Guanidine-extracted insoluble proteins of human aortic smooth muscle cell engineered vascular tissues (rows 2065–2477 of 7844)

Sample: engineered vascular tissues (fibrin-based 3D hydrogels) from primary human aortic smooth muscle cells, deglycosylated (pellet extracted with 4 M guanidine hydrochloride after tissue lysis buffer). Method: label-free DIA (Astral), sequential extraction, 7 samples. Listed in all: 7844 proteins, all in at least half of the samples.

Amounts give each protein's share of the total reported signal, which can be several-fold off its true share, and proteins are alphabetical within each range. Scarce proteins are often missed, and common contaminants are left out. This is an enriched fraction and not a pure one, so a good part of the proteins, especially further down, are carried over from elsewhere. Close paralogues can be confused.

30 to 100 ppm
ABRAXAS2: known location: cytoplasm and nucleus; ACAD9: known location: mitochondrion; ACADSB: known location: mitochondrion; ACOX1: known location: peroxisome; ARHGAP18: known location: cytoplasm; ATP2C1: known location: Golgi; CARS2: known location: mitochondrion; CD55: known location: cell membrane and secreted; CDK13: known location: nucleus; COASY: known location: cytoplasm and mitochondrion; CSNK2A2: known location: nucleus and cytoplasm; DCAF13: known location: nucleus and nucleolus; DIS3: known location: cytoplasm and nucleus; DOCK7: known location: cell projection and axon.
ECHDC1: known location: cytoplasm and cytosol; EIF3K: known location: nucleus and cytoplasm; ENDOG: known location: mitochondrion; GGH: known location: secreted and extracellular space; GMPR2; GSTZ1: known location: cytoplasm; HERC4: known location: cytoplasm and cytosol; HNRNPLL; ITGA11: known location: membrane; KRI1; LDHB: known location: cytoplasm and mitochondrion; LSM2: known location: nucleus; ME1: known location: cytoplasm; MGAT1: known location: Golgi and cytoplasm.
MMUT: known location: mitochondrion and cytoplasm; MPDU1: known location: membrane; MRPL38: known location: mitochondrion; MRPL44: known location: mitochondrion; MX1: known location: cytoplasm and endoplasmic reticulum; NAA10: known location: cytoplasm and nucleus; NBAS: known location: cytoplasm and endoplasmic reticulum; NFKB2: known location: nucleus and cytoplasm; NIPSNAP2: known location: mitochondrion; NMT1: known location: cytoplasm and cytosol; NPEPL1; P3H4: known location: endoplasmic reticulum; PDCD4: known location: nucleus and cytoplasm; PDGFRA: known location: cell membrane and cell projection.
PIGT: known location: endoplasmic reticulum; PIP4P1: known location: late endosome membrane and lysosome; PNKP: known location: nucleus and chromosome; POFUT2: known location: endoplasmic reticulum and Golgi; POP1: known location: nucleus and nucleolus; PPIL3; PSD3: known location: cell membrane and cell projection; PSMF1: known location: cytoplasm and endoplasmic reticulum; PTGFRN: known location: endoplasmic reticulum and Golgi; RBM10: known location: nucleus; RBM12B; RHOT2: known location: mitochondrion; RRP1B: known location: nucleus and nucleolus; SAP130: known location: nucleus.
SLC27A4: known location: endoplasmic reticulum; STON1: known location: cytoplasm and membrane; STUB1: known location: cytoplasm and nucleus; TBCD: known location: cell junction and tight junction; TBCK: known location: cytoplasm and cytoskeleton; TCOF1: known location: nucleus and nucleolus; TIMM29: known location: mitochondrion; TK2: known location: mitochondrion; TM9SF4: known location: membrane and Golgi; TRAPPC4: known location: postsynaptic cell membrane and Golgi; TRIM3: known location: cytoplasm and early endosome; TYMP; UBE2K: known location: cytoplasm; UBXN6: known location: cytoplasm and cytosol.
WDR5: known location: nucleus; WNT5A: known location: secreted and extracellular space; YTHDF3: known location: cytoplasm and cytosol; ZNF185: known location: cytoplasm and cytoskeleton.

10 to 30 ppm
ABCA6: known location: Golgi; ABCA8: known location: cell membrane and basolateral cell membrane; ABCB7: known location: mitochondrion; ABHD12: known location: endoplasmic reticulum; ABHD16A: known location: membrane; ACAT2: known location: cytoplasm and cytosol; ACSF2: known location: mitochondrion; ADAMTS1: known location: secreted and extracellular space; AFAP1: known location: cytoplasm and cytoskeleton; AHCTF1: known location: cytoplasm and nucleus; AHCYL1: known location: endoplasmic reticulum and cytoplasm; AKAP17A: known location: nucleus; AKT1: known location: cytoplasm and nucleus; AMDHD2; ANK3: known location: cytoplasm and cytoskeleton; ANKRD17: known location: cytoplasm and nucleus; ANTXR2: known location: cell membrane and endoplasmic reticulum; APOOL: known location: mitochondrion; ARFGAP3: known location: cytoplasm and Golgi; ARHGDIB: known location: cytoplasm and cytosol; ARID1B: known location: nucleus; ARL6IP4: known location: nucleus and nucleolus; ARMCX3: known location: mitochondrion and cytoplasm.
ARPC5L: known location: cytoplasm and cytoskeleton; ASCC2: known location: nucleus; ASMTL; ATG7: known location: cytoplasm and preautophagosomal structure; ATP5ME: known location: mitochondrion; ATP6AP1: known location: endoplasmic reticulum and cytoplasmic vesicle; ATP6V1E1: known location: apical cell membrane and cytoplasmic vesicle; ATXN2: known location: cytoplasm; BAG3: known location: nucleus and cytoplasm; BASP1: known location: cell membrane and cell projection; BCKDHB: known location: mitochondrion; BLTP2: known location: cell membrane and endoplasmic reticulum; BPHL: known location: mitochondrion; BTF3: known location: cytoplasm and nucleus; C8orf82; CASP3: known location: cytoplasm; CCDC47: known location: endoplasmic reticulum and rough endoplasmic reticulum membrane; CCDC86: known location: nucleus and chromosome; CCS: known location: cytoplasm; CD68: known location: cell membrane and endosome membrane; CDC40: known location: nucleus; CDCP1: known location: cell membrane and secreted; CDK4: known location: cytoplasm and nucleus.
CDK5: known location: cytoplasm and nucleus; CDKN2AIP: known location: nucleus and nucleoplasm; CERCAM: known location: endoplasmic reticulum; CHAMP1: known location: nucleus and chromosome; CHMP2B: known location: cytoplasm and cytosol; CHMP5: known location: cytoplasm and cytosol; CHPF: known location: Golgi and cytoplasm; CIAO1: known location: cytoplasm; CKB: known location: cytoplasm and cytosol; CLEC11A: known location: cytoplasm and secreted; CLIP2: known location: cytoplasm and cytoskeleton; CLMP: known location: cell junction and tight junction; CLPB: known location: mitochondrion; CLPTM1: known location: membrane; CNBP: known location: nucleus and cytoplasm; COG5: known location: cytoplasm and cytosol; COMMD2: known location: cytoplasm; COPS7A: known location: cytoplasm and nucleus; COPS8: known location: cytoplasm and nucleus; CRABP2: known location: cytoplasm and endoplasmic reticulum; CSNK1E: known location: cytoplasm and nucleus; CSRP2: known location: nucleus; CTCF: known location: nucleus and nucleoplasm.
CUL2: known location: nucleus; CUL3: known location: nucleus and Golgi; CXCL12: known location: secreted; CYTH2: known location: cell membrane and cytoplasm; DCPS: known location: cytoplasm and nucleus; DCXR: known location: membrane; DDAH2: known location: cytoplasm and mitochondrion; DDX56: known location: nucleus and nucleolus; DHCR24: known location: endoplasmic reticulum and Golgi; DHRS7: known location: endoplasmic reticulum; DHX30: known location: cytoplasm and mitochondrion; DMAP1: known location: nucleus and cytoplasm; DPF2: known location: nucleus and cytoplasm; DPP4: known location: secreted and cell membrane; DYNLL2: known location: cytoplasm and cytoskeleton; EIF4G3; ELMOD2; ELP3: known location: cytoplasm and nucleus; EMC4: known location: endoplasmic reticulum; EML3: known location: cytoplasm and cytoskeleton; EPS15: known location: cytoplasm and cell membrane; ERGIC3: known location: endoplasmic reticulum and Golgi; EXOC4: known location: midbody and midbody ring.
EXOC7: known location: cytoplasm and cytosol; EXOSC9: known location: cytoplasm and nucleus; EZR: known location: apical cell membrane and cell projection; FADS2: known location: endoplasmic reticulum; FAHD1: known location: mitochondrion and cytoplasm; FAM91A1: known location: Golgi and cytoplasmic vesicle; FARP1: known location: cell membrane and synapse; FCGRT: known location: cell membrane and endosome membrane; FEN1: known location: nucleus and nucleolus; FKBP15: known location: cytoplasm and cell projection; FKBP8: known location: mitochondrion; FRMD8: known location: cytoplasm and cytosol; FUT8: known location: Golgi; GABARAP: known location: cytoplasmic vesicle and autophagosome membrane; GALC: known location: lysosome; GAPVD1: known location: membrane and endosome; GBF1: known location: Golgi and endoplasmic reticulum; GDAP2; GFM1: known location: mitochondrion; GLA: known location: lysosome; GLT8D1: known location: membrane; GLT8D2: known location: membrane; GNAI3: known location: cytoplasm and cell membrane.
GNE: known location: cytoplasm and cytosol; GRSF1: known location: mitochondrion and cytoplasm; GSDMD: known location: cytoplasm and cytosol; GSK3B: known location: cytoplasm and nucleus; GSTM2: known location: cytoplasm; GTF2F2: known location: nucleus; GTF3C2: known location: nucleus; GTPBP1: known location: cytoplasm; H3-7: known location: nucleus and chromosome; HAGH: known location: mitochondrion and cytoplasm; HARS1: known location: cytoplasm; HDGFL2: known location: nucleus and cytoplasm; HK2: known location: mitochondrion and cytoplasm; HS2ST1: known location: Golgi; HSD11B1: known location: endoplasmic reticulum; HSP90AA4P: known location: cytoplasm; HSPB8: known location: cytoplasm and nucleus; IGFBP3: known location: secreted and nucleus; IK: known location: nucleus and nucleoplasm; IKBKB: known location: cytoplasm and nucleus; ILKAP: known location: cytoplasm; IMP3: known location: nucleus and nucleolus; IMPDH1: known location: cytoplasm and nucleus.
ITGB5: known location: cell membrane; ITPRID2: known location: cytoplasm; KIF13A: known location: cytoplasm and cytoskeleton; KIFBP: known location: cytoplasm and cytoskeleton; KPNA3: known location: cytoplasm and nucleus; KRAS: known location: cell membrane and endomembrane system; LARP7: known location: nucleus and nucleoplasm; LDLR: known location: cell membrane and membrane; LPCAT1: known location: endoplasmic reticulum and Golgi; LPIN1: known location: cytoplasm and cytosol; LRCH3: known location: cytoplasm; LRRC40; LSM12: known location: cytoplasm; LSM8: known location: nucleus; LUZP1: known location: cytoplasm and cytoskeleton; LYPLA2: known location: cytoplasm; M6PR: known location: lysosome; MANBA: known location: lysosome; MAP3K20: known location: cytoplasm and nucleus; MAPRE2: known location: cytoplasm and cytoskeleton; MAPRE3: known location: cytoplasm and cytoskeleton; MCCC1: known location: mitochondrion; MESD: known location: endoplasmic reticulum.
MFN2: known location: mitochondrion; MFSD1: known location: lysosome; MIOS: known location: lysosome; MKRN2: known location: cytoplasm and nucleus; MLF2: known location: cytoplasm and nucleus; MMAA: known location: mitochondrion and cytoplasm; MPG: known location: cytoplasm and mitochondrion; MPI: known location: cytoplasm; MRPL10: known location: mitochondrion; MRPL23: known location: mitochondrion; MRPL27: known location: mitochondrion; MRPL49: known location: mitochondrion; MRPS10: known location: mitochondrion; MRPS23: known location: mitochondrion; MRPS26: known location: mitochondrion; MRPS7: known location: mitochondrion; MRTO4: known location: nucleus and nucleolus; MTREX: known location: nucleus and nucleoplasm; MYLK: known location: cytoplasm and cell projection; NAA50: known location: cytoplasm and nucleus; NAV1: known location: cytoplasm and cytoskeleton; NBN: known location: nucleus and chromosome; NCOR1: known location: nucleus.
NDUFA6: known location: mitochondrion; NDUFB9: known location: mitochondrion; NEDD8: known location: nucleus; NFIB: known location: nucleus; NHLRC2: known location: cytoplasm and cytosol; NIF3L1: known location: cytoplasm and nucleus; NIP7: known location: nucleus and nucleolus; NMNAT1: known location: nucleus; NMT2: known location: cytoplasm and membrane; NOL7: known location: nucleus and nucleolus; NOTCH2: known location: cell membrane and nucleus; NPM3: known location: nucleus and nucleolus; NTPCR; NUBP2: known location: nucleus and cytoplasm; NUDCD2: known location: chromosome and centromere; NUDT16: known location: nucleus and nucleoplasm; NUDT19: known location: peroxisome; NUMBL: known location: cytoplasm; NUP107: known location: nucleus and nuclear pore complex; NUP160: known location: nucleus and nuclear pore complex; NUP43: known location: chromosome and centromere; NUP50: known location: nucleus and nuclear pore complex; NUP85: known location: nucleus and nuclear pore complex.
NXF1: known location: nucleus and nucleoplasm; OCRL: known location: cytoplasmic vesicle and phagosome membrane; OPTN: known location: cytoplasm and perinuclear region; OSBPL1A: known location: late endosome; PCYT2; PDLIM2: known location: cytoplasm and nucleus; PELO: known location: cytoplasm; PGM2L1: known location: cytoplasm and cytosol; PGPEP1: known location: cytoplasm; PHC2: known location: nucleus; PHLDB2: known location: cytoplasm and cell cortex; PIGK: known location: endoplasmic reticulum; PITPNA: known location: cytoplasm and nucleus; PKN2: known location: cytoplasm and nucleus; PLA2G15: known location: lysosome and secreted; PLCG1: known location: cell projection and lamellipodium; PLD1: known location: cytoplasm and perinuclear region; PNPO; POGLUT2: known location: endoplasmic reticulum; PPP2R5D: known location: cytoplasm and nucleus; PREB: known location: endoplasmic reticulum and nucleus; PROCR: known location: membrane; PRPF3: known location: nucleus.
PRRC2A: known location: cytoplasm and nucleus; PRRX1: known location: nucleus; PSMA2: known location: cytoplasm and nucleus; PSMA4: known location: cytoplasm and nucleus; PSMA6: known location: cytoplasm and nucleus; QKI: known location: nucleus and cytoplasm; RAB11FIP5: known location: cytoplasm and recycling endosome membrane; RABL6: known location: cytoplasm and nucleus; RBBP9; RBM22: known location: nucleus and cytoplasm; RBM5: known location: nucleus; RBPJ: known location: nucleus and cytoplasm; RCN1: known location: endoplasmic reticulum; RETSAT: known location: endoplasmic reticulum; ROCK2: known location: cytoplasm and cell membrane; RP2: known location: cell membrane and cell projection; RPLP2; RPP30: known location: nucleus and nucleolus; RRM1: known location: cytoplasm; S100A13: known location: cytoplasm and secreted; S100A9: known location: secreted and cytoplasm; SAMD9: known location: cytoplasm; SCAF4: known location: nucleus.
SCO2: known location: mitochondrion; SCPEP1: known location: secreted; SCRN1: known location: cytoplasm; SDF2: known location: secreted; SEMA3C: known location: secreted; SERPINB9: known location: cytoplasm; SF3B4: known location: nucleus; SFRP1: known location: secreted; SIRT3: known location: mitochondrion; SLC11A2: known location: early endosome membrane and apical cell membrane; SLC12A2: known location: basolateral cell membrane; SLC12A9: known location: cell membrane and lysosome; SLC16A3: known location: cell membrane and basolateral cell membrane; SLC25A10: known location: mitochondrion; SLC27A1: known location: cell membrane and endomembrane system; SLC3A2: known location: apical cell membrane and cell membrane; SLC4A7: known location: basolateral cell membrane and apical cell membrane; SMAD3: known location: cytoplasm and nucleus; SMAP2: known location: cytoplasm; SP100: known location: nucleus and pml body; SPAG9: known location: cytoplasm and perinuclear region; SPHK1: known location: cytoplasm and nucleus; SPIN1: known location: nucleus and nucleolus.
SPNS1: known location: lysosome and mitochondrion; SRC: known location: cell membrane and mitochondrion; STARD3NL: known location: late endosome membrane; STAT2: known location: cytoplasm and nucleus; STK39: known location: cytoplasm and nucleus; STRN3: known location: cytoplasm and membrane; STX5: known location: endoplasmic reticulum and Golgi; SURF1: known location: mitochondrion; SURF6: known location: nucleus and nucleoplasm; SWAP70: known location: cytoplasm and cell membrane; TAP1: known location: endoplasmic reticulum; TAX1BP3: known location: cytoplasm and nucleus; TBC1D2: known location: cytoplasm and cytoplasmic vesicle; TCF25: known location: nucleus and cytoplasm; TECR: known location: endoplasmic reticulum; TIA1: known location: nucleus and cytoplasm; TIMM13: known location: mitochondrion; TMED3: known location: endoplasmic reticulum and Golgi; TMEM11: known location: mitochondrion; TMOD2: known location: cytoplasm and cytoskeleton; TOR1AIP2: known location: endoplasmic reticulum and nucleus; TP53RK: known location: cytoplasm and nucleus; TPMT: known location: cytoplasm.
TRADD: known location: nucleus and cytoplasm; TRAPPC2L: known location: cytoplasm and perinuclear region; TSR1: known location: nucleus and nucleolus; TTLL12: known location: cytoplasm and midbody; TXNDC17: known location: cytoplasm; TXNRD1: known location: cytoplasm and nucleus; UBA5: known location: cytoplasm and nucleus; UBAP2L: known location: nucleus and chromosome; UBE2E3: known location: nucleus and cytoplasm; UBXN1: known location: cytoplasm; UGGT2: known location: endoplasmic reticulum; UHRF2: known location: nucleus and chromosome; UNC45A: known location: cytoplasm and perinuclear region; USP4: known location: cytoplasm and nucleus; UTP11: known location: nucleus and nucleolus; UTP15: known location: nucleus and nucleolus; UTP18: known location: nucleus and nucleolus; UTP3: known location: nucleus and nucleolus; VAMP7: known location: cytoplasmic vesicle and secretory vesicle membrane; VKORC1: known location: endoplasmic reticulum; VPS11: known location: endosome and late endosome membrane; VPS13C: known location: mitochondrion and lipid droplet; VPS18: known location: late endosome membrane and lysosome.
VPS26B: known location: cytoplasm and membrane; VPS33A: known location: cytoplasmic vesicle and late endosome membrane; VPS41: known location: endosome membrane and late endosome membrane; VPS45: known location: Golgi and endosome membrane; VPS4B: known location: late endosome membrane; WARS1: known location: cytoplasm; WDR13: known location: nucleus; WDR3: known location: nucleus and nucleolus; WDR46: known location: nucleus and nucleolus; WIPI1: known location: Golgi and endosome; WNK1: known location: cytoplasm and nucleus; XRN1: known location: cytoplasm; YIF1B: known location: endoplasmic reticulum and Golgi; ZFP36L1: known location: nucleus and cytoplasm; ZMYM4; ZNF512: known location: nucleus; ZNF800: known location: nucleus.